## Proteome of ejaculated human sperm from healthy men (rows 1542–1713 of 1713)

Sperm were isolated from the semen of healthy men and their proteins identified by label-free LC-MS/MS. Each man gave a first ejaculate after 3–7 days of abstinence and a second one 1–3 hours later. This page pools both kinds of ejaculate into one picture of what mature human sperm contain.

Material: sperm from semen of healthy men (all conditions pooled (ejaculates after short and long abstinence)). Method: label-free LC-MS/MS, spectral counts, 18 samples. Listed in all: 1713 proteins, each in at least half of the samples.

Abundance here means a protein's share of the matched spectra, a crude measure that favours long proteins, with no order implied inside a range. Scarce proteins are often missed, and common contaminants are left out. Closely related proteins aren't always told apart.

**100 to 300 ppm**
- ACADSB
- ADK
- AGPS
- ANKMY1
- APOBEC3G
- APOE
- APPL1
- ARHGAP35
- ARHGEF37
- ASNS
- ATP8B1
- BCL2L14
- C2orf88
- CCDC180
- CCDC22
- CDK5RAP3
- CFAP100
- CFAP107
- CFAP20
- CFAP46
- CHMP1B
- CIB1
- CLEC16A
- CLINT1
- CMAS
- CORO1A
- CORO7
- COTL1
- CPNE1
- CRYBG1
- CUL1
- CYLC2
- CZIB
- DENND4C
- DLEC1
- DNAJC10
- DOCK7
- DPYSL2
- DTX3L
- EDC4
- EIF1AX
- EIF2AK4
- EIF3K
- ELMO2
- ELP3
- EPS8L1
- EPS8L2
- ERAP1
- EVPL
- EXOC6
- FADS2
- FAM91A1
- FDXR
- FKBP3
- FNBP1L
- FSD1L
- FUT8
- GALE
- GALNT3
- GBE1
- GMPS
- GSTZ1
- HACL1
- HGH1
- HIBCH
- HIP1R
- HNRNPL
- HS1BP3
- HSD17B12
- HTRA1
- ICA1
- IDH3G
- IFT122
- IFT74
- IFT81
- IKBKB
- ILVBL
- INPPL1
- IQCA1
- JAK1
- JUP
- LAMC1
- LARP1
- LGALS3
- LMNB1
- LNPK
- LRPAP1
- LRRFIP2
- LYPLAL1
- MAP3K7
- MCCC2
- MIOS
- MOCS3
- MUC5B
- MYCBPAP
- NIPSNAP2
- NLRX1
- NNT
- NOMO1
- NRBP2
- NUBP1
- NUBP2
- NUCB1
- NUDT2
- NUP37
- NUP62
- OFD1
- OSBPL1A
- P0DOX5 Immunoglobulin gamma-1 heavy chain
- PACS1
- PALS1
- PARP9
- PATE4
- PDIA5
- PEX19
- PHKA1
- PHPT1
- PPAT
- PPIL6
- PPM1B
- PRKD1
- PRKDC
- PRMT1
- PRPS1
- PSD3
- PTPMT1
- RABGEF1
- RAC1
- RALGAPA2
- REEP6
- RNF31
- RPAP3
- RPL19
- RPS11
- RRAS2
- RSU1
- SAMD15
- SCYL1
- SEC24C
- SEPTIN9
- SETD7
- SHROOM2
- SLC27A4
- SLFNL1
- SNX2
- SNX8
- SORT1
- STK26
- STOM
- SUCLG2
- TBC1D21
- TBC1D8B
- TBCEL
- TECR
- TESK2
- TEX11
- TIMM44
- TRAF2
- UBA7
- UBE2Z
- UBQLN2
- UBR1
- USP15
- USP8
- VAMP3
- VPS18
- VPS28
- VPS4B
- WDR7
- WWC3
- XRCC6
- ZPR1